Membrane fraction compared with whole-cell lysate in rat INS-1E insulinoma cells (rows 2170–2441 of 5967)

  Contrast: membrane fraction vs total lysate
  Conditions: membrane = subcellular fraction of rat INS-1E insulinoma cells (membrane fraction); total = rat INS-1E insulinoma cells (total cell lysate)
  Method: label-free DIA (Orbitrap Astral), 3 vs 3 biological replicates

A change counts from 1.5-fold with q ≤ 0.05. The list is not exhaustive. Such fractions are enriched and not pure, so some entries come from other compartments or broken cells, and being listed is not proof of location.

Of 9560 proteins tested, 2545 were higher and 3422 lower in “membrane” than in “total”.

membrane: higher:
  Rbm26, RNA binding motif protein 26 — 2.1x, 3/3 agree
  Cpt1c, Palmitoyl thioesterase CPT1C — 2.1x, 3/3 agree
  Dnajc3, DnaJ homolog subfamily C member 3 — 2.1x, 3/3 agree
  Sqle, Squalene monooxygenase — 2.1x, 3/3 agree
  Xpc, XPC complex subunit, DNA damage recognition and repair factor — 2.1x, 3/3 agree
  Vps39, VPS39 subunit of HOPS complex — 2.1x, 3/3 agree
  C2cd2, C2 calcium-dependent domain containing 2 — 2x, 3/3 agree
  Cib1, Calcium and integrin-binding protein 1 — 2x, 3/3 agree
  Slc29a3, Equilibrative nucleoside transporter 3 — 2x, 3/3 agree
  Slc40a1, Ferroportin — 2x, 3/3 agree
  Epc1, Enhancer of polycomb homolog — 2x, 3/3 agree
  Mrgbp, MRG domain binding protein — 2x, 3/3 agree
  Lclat1, Lysocardiolipin acyltransferase 1 — 2x, 3/3 agree
  Ogdh, 2-oxoglutarate dehydrogenase complex component E1 — 2x, 3/3 agree
  Timm44, Mitochondrial import inner membrane translocase subunit TIM44 — 2x, 3/3 agree
  Fnbp4, Formin binding protein 4 — 2x, 3/3 agree
  Tmem161b, Transmembrane protein 161B — 2x, 3/3 agree
  Med13, Mediator of RNA polymerase II transcription subunit 13 — 2x, 3/3 agree
  Use1, Vesicle transport protein USE1 — 2x, 3/3 agree
  Mrpl41, Large ribosomal subunit protein mL41 — 2x, 3/3 agree
  Slc25a33, Solute carrier family 25 member 33 — 2x, 3/3 agree
  Por, NADPH--cytochrome P450 reductase — 2x, 3/3 agree
  Slc25a25, Solute carrier family 25 member 25 — 2x, 3/3 agree
  Vps37d, VPS37D subunit of ESCRT-I — 2x, 3/3 agree
  Rai1, Retinoic acid induced 1 — 2x, 3/3 agree
  Notch2, Neurogenic locus notch homolog protein 2 — 2x, 3/3 agree
  Large1, LARGE xylosyl- and glucuronyltransferase 1 — 2x, 3/3 agree
  Cisd3, CDGSH iron sulfur domain 3 — 2x, 3/3 agree
  Bfar, Bifunctional apoptosis regulator — 2x, 3/3 agree
  Chd7, Chromodomain-helicase-DNA-binding protein 7 — 2x, 3/3 agree
  Fkbp8, Peptidyl-prolyl cis-trans isomerase FKBP8 — 2x, 3/3 agree
  Prkcsh, Glucosidase 2 subunit beta — 2x, 3/3 agree
  Pcf11, Pre-mRNA cleavage complex 2 protein Pcf11 — 2x, 3/3 agree
  Atp5pd, ATP synthase peripheral stalk subunit d, mitochondrial — 2x, 3/3 agree
  Edn1, Endothelin-1 — 2x, 3/3 agree
  Slmap, Sarcolemma associated protein — 2x, 3/3 agree
  Tram1l1, Translocating chain-associated membrane protein — 2x, 3/3 agree
  Tlcd4, TLC domain containing 4 — 2x, 3/3 agree
  Mybbp1a, Myb-binding protein 1A — 2x, 3/3 agree
  Lrfn4, Leucine-rich repeat and fibronectin type-III domain-containing protein 4 — 2x, 3/3 agree
  Galnt12, Polypeptide N-acetylgalactosaminyltransferase — 2x, 3/3 agree
  Rab2b, RAB2B, member RAS oncogene family — 2x, 3/3 agree
  Emc7, Endoplasmic reticulum membrane protein complex subunit 7 — 2x, 3/3 agree
  Cept1, Choline/ethanolaminephosphotransferase 1 — 2x, 3/3 agree
  Slc1a2, Excitatory amino acid transporter 2 — 2x, 3/3 agree
  Dad1, Dolichyl-diphosphooligosaccharide--protein glycosyltransferase subunit DAD1 — 2x, 3/3 agree
  Hmox1, Heme oxygenase 1 — 2x, 3/3 agree
  Eda, Ectodysplasin-A — 2x, 3/3 agree
  Glg1, Golgi apparatus protein 1 — 2x, 3/3 agree
  Atp5if1, ATPase inhibitor, mitochondrial — 2x, 3/3 agree
  Pds5a, Sister chromatid cohesion protein PDS5 homolog A — 2x, 3/3 agree
  Tex2, Testis expressed 2 — 2x, 3/3 agree
  Glrx5, Glutaredoxin-related protein 5, mitochondrial — 2x, 3/3 agree
  Zfp280c, Zinc finger protein 280C — 2x, 3/3 agree
  Inf2, Inverted formin 2 — 2x, 3/3 agree
  Tmcc2, Transmembrane and coiled-coil domain family 2 — 2x, 3/3 agree
  Gxylt1, Glucoside xylosyltransferase 1 — 2x, 3/3 agree
  Lrrc59, Leucine-rich repeat-containing protein 59 — 2x, 3/3 agree
  Sfxn5, Sideroflexin-5 — 2x, 3/3 agree
  Cecr2, Chromatin remodeling regulator CECR2 — 2x, 3/3 agree
  Mtg2, Mitochondrial ribosome-associated GTPase 2 — 2x, 3/3 agree
  Ube2j2, Ubiquitin-conjugating enzyme E2 J2 — 2x, 3/3 agree
  Srd5a1, 3-oxo-5-alpha-steroid 4-dehydrogenase 1 — 2x, 3/3 agree
  Stx5, Syntaxin-5 — 2x, 3/3 agree
  Polr1a, DNA-directed RNA polymerase subunit — 2x, 3/3 agree
  Ext2, Exostosin glycosyltransferase 2 — 2x, 3/3 agree
  Bcl2l11, Bcl-2-like protein 11 — 2x, 3/3 agree
  Hmg20a, High mobility group protein 20A — 2x, 3/3 agree
  Retreg3, Fam134c protein — 2x, 3/3 agree
  Lad1, Ladinin-1 — 2x, 3/3 agree
  Creb3l2, Cyclic AMP-responsive element-binding protein 3-like protein 2 — 2x, 3/3 agree
  Mfsd1, Lysosomal dipeptide transporter MFSD1 — 2x, 3/3 agree
  Rrbp1, Ribosome-binding protein 1 — 2x, 3/3 agree
  Cers5, Ceramide synthase 5 — 2x, 3/3 agree
  Tmx3, Protein disulfide-isomerase TMX3 — 2x, 3/3 agree
  Pck2, Phosphoenolpyruvate carboxykinase — 2x, 3/3 agree
  Spats2, Spermatogenesis associated, serine-rich 2 — 2x, 3/3 agree
  Fads3, Fatty acid desaturase 3 — 2x, 3/3 agree
  Slc25a23, Mitochondrial adenyl nucleotide antiporter SLC25A23 — 2x, 3/3 agree
  St8sia3, ST8 alpha-N-acetyl-neuraminide alpha-2,8-sialyltransferase 3 — 2x, 3/3 agree
  Tamm41, Phosphatidate cytidylyltransferase, mitochondrial — 2x, 3/3 agree
  Vma12, Vacuolar ATPase assembly protein VMA12 — 2x, 3/3 agree
  Adcyap1r1, Pituitary adenylate cyclase-activating polypeptide type I receptor — 2x, 3/3 agree
  Acsl6, Long-chain-fatty-acid--CoA ligase 6 — 2x, 3/3 agree
  Syt17, Synaptotagmin-17 — 2x, 3/3 agree
  Ndst2, [heparan sulfate]-glucosamine N-sulfotransferase — 2x, 3/3 agree
  Pdk2, [Pyruvate dehydrogenase (acetyl-transferring)] kinase isozyme 2, mitochondrial — 2x, 3/3 agree
  Tox4, TOX high mobility group box family member 4 — 2x, 3/3 agree
  Mrpl48, Mitochondrial ribosomal protein L48 — 2x, 3/3 agree
  Rrp9, U3 small nucleolar RNA-interacting protein 2 — 2x, 3/3 agree
  Mrps34, SplA/ryanodine receptor domain and SOCS box containing 3 — 2x, 3/3 agree
  Rad21, RAD21 cohesin complex component — 2x, 3/3 agree
  Ern1, non-specific serine/threonine protein kinase — 2x, 3/3 agree
  Slc25a3, Solute carrier family 25 member 3 — 2x, 3/3 agree
  Cyb5a, Cytochrome b5 — 2x, 3/3 agree
  Ptdss2, Phosphatidylserine synthase 2 — 2x, 3/3 agree
  D2hgdh, D-2-hydroxyglutarate dehydrogenase, mitochondrial — 2x, 3/3 agree
  Retsat, All-trans-retinol 13,14-reductase — 2x, 3/3 agree
  Idh2, Isocitrate dehydrogenase [NADP], mitochondrial — 2x, 3/3 agree
  Rpusd4, Pseudouridylate synthase RPUSD4, mitochondrial — 2x, 3/3 agree
  Arl6ip1, ADP-ribosylation factor like GTPase 6 interacting protein 1 — 2x, 3/3 agree
  Mia3, MIA SH3 domain ER export factor 3 — 2x, 3/3 agree
  Mfn1, Mitofusin 1 — 2x, 3/3 agree
  Coq2, 4-hydroxybenzoate polyprenyltransferase, mitochondrial — 2x, 3/3 agree
  Cox18, Cytochrome c oxidase assembly factor COX18 — 2x, 3/3 agree
  Glce, heparosan-N-sulfate-glucuronate 5-epimerase — 2x, 3/3 agree
  Glrx2, Glutaredoxin-2, mitochondrial — 2x, 3/3 agree
  Tafazzin, Tafazzin family protein — 2x, 3/3 agree
  Tap2, Antigen peptide transporter 2 — 2x, 3/3 agree
  Hcn2, Potassium/sodium hyperpolarization-activated cyclic nucleotide-gated channel 2 — 2x, 3/3 agree
  Praf2, PRA1 family protein — 2x, 3/3 agree
  C1galt1, Glycoprotein-N-acetylgalactosamine 3-beta-galactosyltransferase 1 — 2x, 3/3 agree
  Plcb4, 1-phosphatidylinositol 4,5-bisphosphate phosphodiesterase — 2x, 3/3 agree
  Creld1, Protein disulfide isomerase Creld1 — 2x, 3/3 agree
  Tfb2m, Dimethyladenosine transferase 2, mitochondrial — 2x, 3/3 agree
  Kcnj11, ATP-sensitive inward rectifier potassium channel 11 — 2x, 3/3 agree
  Pomgnt1, Protein O-linked-mannose beta-1,2-N-acetylglucosaminyltransferase 1 — 2x, 3/3 agree
  Stt3a, Dolichyl-diphosphooligosaccharide--protein glycosyltransferase subunit STT3A — 2x, 3/3 agree
  Pcdhb16, Protocadherin beta 17 — 2x, 3/3 agree
  Elapor1, Endosome-lysosome associated apoptosis and autophagy regulator 1 — 2x, 3/3 agree
  Aplp2, Amyloid beta precursor like protein 2 — 2x, 3/3 agree
  Ddost, Dolichyl-diphosphooligosaccharide--protein glycosyltransferase 48 kDa subunit — 2x, 3/3 agree
  Rtn2, Reticulon-2 — 2x, 3/3 agree
  Ndufa4, Cytochrome c oxidase subunit NDUFA4 — 2x, 3/3 agree
  Slc9a6, Sodium/hydrogen exchanger 6 — 2x, 3/3 agree
  Yipf4, Protein YIPF4 — 2x, 3/3 agree
  Phtf2, Putative homeodomain transcription factor 2 — 2x, 3/3 agree
  Elmod2, ELMO domain containing 2 — 2x, 3/3 agree
  Brms1l, BRMS1 like transcriptional repressor — 2x, 3/3 agree
  Fads2, Acyl-CoA 6-desaturase — 2x, 3/3 agree
  Ndufaf6, NADH dehydrogenase (ubiquinone) complex I, assembly factor 6 — 2x, 3/3 agree
  Tmem87b, Transmembrane protein 87B — 2x, 3/3 agree
  Zfp207, Zinc finger protein 207 — 2x, 3/3 agree
  Eloa, Elongin-A — 2x, 3/3 agree
  Rpp14, Ribonuclease P/MRP subunit p14 — 2x, 3/3 agree
  Rint1, RAD50-interacting protein 1 — 2x, 3/3 agree

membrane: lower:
  Nhlrc2, NHL repeat-containing protein 2 — 7.7x, 3/3 agree
  Actn1, Actinin, alpha 1 — 7.7x, 3/3 agree
  Anp32e, Acidic leucine-rich nuclear phosphoprotein 32 family member E — 7.6x, 3/3 agree
  Eef2k, Eukaryotic elongation factor 2 kinase — 7.6x, 2/2 agree
  Capn15, Calpain-15 — 7.6x, 3/3 agree
  Kif3a, Kinesin-like protein — 7.6x, 3/3 agree
  Sgip1, SH3-containing GRB2-like protein 3-interacting protein 1 — 7.6x, 3/3 agree
  Surf2, Surfeit 2 — 7.6x, 3/3 agree
  Sar1b, Small COPII coat GTPase SAR1B — 7.6x, 3/3 agree
  Akr7a2, Aflatoxin B1 aldehyde reductase member 2 — 7.5x, 3/3 agree
  Lmo7, LIM domain 7 — 7.5x, 3/3 agree
  Rps6ka5, Ribosomal protein S6 kinase — 7.5x, 3/3 agree
  Nme1, Nucleoside diphosphate kinase A — 7.5x, 3/3 agree
  Klc1, Kinesin light chain 1 — 7.5x, 3/3 agree
  Ripor1, RHO family interacting cell polarization regulator 1 — 7.5x, 3/3 agree
  Fsd1, Fibronectin type III and SPRY domain-containing protein 1 — 7.5x, 3/3 agree
  Septin11, Septin-11 — 7.5x, 3/3 agree
  Ppp2ca, Serine/threonine-protein phosphatase 2A catalytic subunit alpha isoform — 7.4x, 3/3 agree
  Pdcd10, Programmed cell death protein 10 — 7.4x, 3/3 agree
  Kifap3, Kinesin-associated protein 3 — 7.4x, 3/3 agree
  Cdc123, Translation initiation factor eIF2 assembly protein — 7.4x, 3/3 agree
  Vil1, Villin-1 — 7.4x, 3/3 agree
  N4bp1, NEDD4-binding protein 1 — 7.4x, 2/2 agree
  Ptma, Prothymosin alpha — 7.4x, 3/3 agree
  Nxf1, Nuclear RNA export factor 1 — 7.4x, 3/3 agree
  Dusp23, Dual specificity protein phosphatase 23 — 7.4x, 3/3 agree
  Tbc1d9b, TBC1 domain family member 9B — 7.3x, 3/3 agree
  Ywhab, 14-3-3 protein beta/alpha — 7.3x, 3/3 agree
  C3h9orf78, Similar to human chromosome 9 open reading frame 78 — 7.3x, 3/3 agree
  Alkbh3, Alpha-ketoglutarate-dependent dioxygenase alkB homolog 3 — 7.3x, 3/3 agree
  Ppp3cb, Serine/threonine-protein phosphatase 2B catalytic subunit beta isoform — 7.3x, 3/3 agree
  Sirt1, NAD-dependent protein deacetylase sirtuin-1 — 7.3x, 3/3 agree
  Zmiz1, Zinc finger, MIZ-type containing 1 — 7.3x, 3/3 agree
  Xiap, E3 ubiquitin-protein ligase XIAP — 7.3x, 3/3 agree
  Pdpk1, 3-phosphoinositide-dependent protein kinase 1 — 7.3x, 3/3 agree
  Capn7, Calpain-7 — 7.3x, 2/2 agree
  Hspa4, Heat shock 70 kDa protein 4 — 7.3x, 3/3 agree
  Desi1, Desumoylating isopeptidase 1 — 7.3x, 3/3 agree
  Mrtfa, Myocardin related transcription factor A — 7.3x, 3/3 agree
  Wdr13, WD repeat domain 13 — 7.2x, 3/3 agree
  Trim44, Tripartite motif-containing protein 44 — 7.2x, 2/2 agree
  Dpcd, Protein DPCD — 7.2x, 3/3 agree
  Vps33b, Vacuolar protein sorting-associated protein 33B — 7.2x, 3/3 agree
  Myg1, MYG1 exonuclease — 7.2x, 3/3 agree
  Sec13, Protein SEC13 homolog — 7.2x, 3/3 agree
  Klhl25, Kelch-like protein 25 — 7.2x, 3/3 agree
  Pfdn6, Prefoldin subunit 6 — 7.2x, 3/3 agree
  Ttc39a, Tetratricopeptide repeat domain 39A — 7.2x, 3/3 agree
  Rhpn2, Rhophilin-2 — 7.2x, 2/2 agree
  Map4k2, Mitogen-activated protein kinase kinase kinase kinase — 7.2x, 3/3 agree
  Prps1l3, Ribose-phosphate pyrophosphokinase 1 — 7.2x, 3/3 agree
  Thumpd1, THUMP domain-containing protein 1 — 7.1x, 3/3 agree
  Nup62, Nuclear pore glycoprotein p62 — 7.1x, 3/3 agree
  Ubac1, Ubiquitin-associated domain-containing protein 1 — 7.1x, 2/2 agree
  Gipc2, PDZ domain-containing protein GIPC2 — 7.1x, 2/2 agree
  Raph1, Ras association (RalGDS/AF-6) and pleckstrin homology domains 1 — 7.1x, 3/3 agree
  Sod1, Superoxide dismutase [Cu-Zn] — 7.1x, 3/3 agree
  Paxx, PAXX, non-homologous end joining factor — 7.1x, 3/3 agree
  Kif5b, Kinesin-1 heavy chain — 7.1x, 3/3 agree
  Actn4, Alpha-actinin-4 — 7x, 3/3 agree
  Vav2, Vav guanine nucleotide exchange factor 2 — 7x, 3/3 agree
  Nup50, Nuclear pore complex protein Nup50 — 7x, 3/3 agree
  Pin1, Peptidyl-prolyl cis-trans isomerase — 7x, 3/3 agree
  Mon2, Protein MON2 homolog — 7x, 3/3 agree
  Bzw2, eIF5-mimic protein 1 — 7x, 3/3 agree
  Atg4b, Cysteine protease ATG4B — 7x, 3/3 agree
  Ywhah, 14-3-3 protein eta — 7x, 3/3 agree
  Xpo6, Exportin 6 — 7x, 3/3 agree
  Cdc42, Cell division control protein 42 homolog — 7x, 3/3 agree
  Pus7, Pseudouridylate synthase 7 homolog — 7x, 3/3 agree
  Poll, DNA polymerase lambda — 7x, 3/3 agree
  Irs2, Insulin receptor substrate 2 — 7x, 3/3 agree
  Irak1, Interleukin-1 receptor-associated kinase 1 — 7x, 3/3 agree
  Evl, Ena/VASP-like protein — 7x, 3/3 agree
  Fam118b, Protein FAM118B — 6.9x, 3/3 agree
  Rabgap1, RAB GTPase activating protein 1 — 6.9x, 3/3 agree
  Septin10, Septin-10 — 6.9x, 3/3 agree
  Rnf25, Ring finger protein 25 — 6.9x, 3/3 agree
  Mastl, Serine/threonine-protein kinase greatwall — 6.9x, 3/3 agree
  Add1, Alpha-adducin — 6.9x, 3/3 agree
  Myo9b, Myosin IXb — 6.9x, 3/3 agree
  Mapk13, mitogen-activated protein kinase — 6.8x, 3/3 agree
  Rnf113a2, Ring finger protein 113A2 — 6.8x, 2/2 agree
  Sgta, Small glutamine rich tetratricopeptide repeat co-chaperone alpha — 6.8x, 3/3 agree
  Nme2, Nucleoside diphosphate kinase B — 6.8x, 3/3 agree
  Akap10, A-kinase anchoring protein 10 — 6.8x, 3/3 agree
  Cops5, COP9 signalosome complex subunit 5 — 6.8x, 3/3 agree
  Vps4a, Vacuolar protein sorting-associated protein 4A — 6.8x, 3/3 agree
  Hspbp1, Hsp70-binding protein 1 — 6.8x, 3/3 agree
  Kifbp, KIF-binding protein — 6.8x, 3/3 agree
  Pafah1b1, Platelet-activating factor acetylhydrolase IB subunit alpha — 6.8x, 3/3 agree
  Golga3, Golgin A3 — 6.8x, 3/3 agree
  Rabgef1, RAB guanine nucleotide exchange factor 1 — 6.8x, 3/3 agree
  Septin5, Septin-5 — 6.8x, 3/3 agree
  Prps2, Ribose-phosphate pyrophosphokinase 2 — 6.8x, 3/3 agree
  Inpp4a, Inositol polyphosphate-4-phosphatase type I A — 6.8x, 2/2 agree
  Spc24, Kinetochore protein Spc24 — 6.7x, 3/3 agree
  Chek2, Serine/threonine-protein kinase Chk2 — 6.7x, 3/3 agree
  Tbk1, Serine/threonine-protein kinase TBK1 — 6.7x, 3/3 agree
  Ist1, IST1 homolog — 6.7x, 3/3 agree
  Trmt1, tRNA (guanine(26)-N(2))-dimethyltransferase — 6.7x, 3/3 agree
  Nherf1, Na(+)/H(+) exchange regulatory cofactor NHE-RF1 — 6.7x, 3/3 agree
  Psmb2, Proteasome subunit beta type-2 — 6.7x, 3/3 agree
  Tulp3, Tubby-like protein — 6.7x, 3/3 agree
  Stk24, Serine/threonine-protein kinase 24 — 6.7x, 3/3 agree
  Psma3, Proteasome subunit alpha type-3 — 6.7x, 3/3 agree
  Rnaseh2a, Ribonuclease H2 subunit A — 6.7x, 3/3 agree
  Nedd4l, E3 ubiquitin-protein ligase NEDD4-like — 6.7x, 3/3 agree
  Fcsk, Fucose kinase — 6.7x, 2/2 agree
  Epm2aip1, EPM2A interacting protein 1 — 6.7x, 3/3 agree
  Tdrd7, Tudor domain-containing protein 7 — 6.7x, 3/3 agree
  Stk26, non-specific serine/threonine protein kinase — 6.7x, 3/3 agree
  Dnajc9, DnaJ heat shock protein family (Hsp40) member C9 — 6.7x, 3/3 agree
  Sirt2, NAD-dependent protein deacetylase — 6.6x, 3/3 agree
  Mapk8, Stress-activated protein kinase JNK — 6.6x, 3/3 agree
  Pfkl, ATP-dependent 6-phosphofructokinase, liver type — 6.6x, 3/3 agree
  Psmb7, Proteasome subunit beta type-7 — 6.6x, 3/3 agree
  Acyp2, Acylphosphatase-2 — 6.6x, 3/3 agree
  Ppp1r37, Protein phosphatase 1 regulatory subunit 37 — 6.6x, 3/3 agree
  Septin7, Septin-7 — 6.6x, 3/3 agree
  Rrn3, RRN3 homolog, RNA polymerase I transcription factor — 6.6x, 3/3 agree
  Nsfl1c, NSFL1 cofactor p47 — 6.6x, 3/3 agree
  Iqcb1, IQ calmodulin-binding motif-containing protein 1 — 6.6x, 3/3 agree
  Dvl2, Dishevelled segment polarity protein 2 — 6.6x, 3/3 agree
  Nap1l4, Nucleosome assembly protein 1-like 4 — 6.6x, 3/3 agree
  Socs2, Suppressor of cytokine signaling 2 — 6.6x, 2/2 agree
  Nefh, Neurofilament heavy chain — 6.6x, 3/3 agree
  Card9, Caspase recruitment domain-containing protein 9 — 6.6x, 3/3 agree
  Samhd1, Deoxynucleoside triphosphate triphosphohydrolase SAMHD1 — 6.6x, 3/3 agree
  Tk1, Thymidine kinase — 6.6x, 3/3 agree
  Katnal1, Katanin p60 ATPase-containing subunit A-like 1 — 6.6x, 3/3 agree
  Mtmr6, Phosphatidylinositol-3,5-bisphosphate 3-phosphatase MTMR6 — 6.6x, 2/2 agree
  Asap2, ArfGAP with SH3 domain, ankyrin repeat and PH domain 2 — 6.5x, 3/3 agree
  Pdap1, 28 kDa heat- and acid-stable phosphoprotein — 6.5x, 3/3 agree
  Lpin2, phosphatidate phosphatase — 6.5x, 2/2 agree
  Klc2, Kinesin light chain — 6.5x, 3/3 agree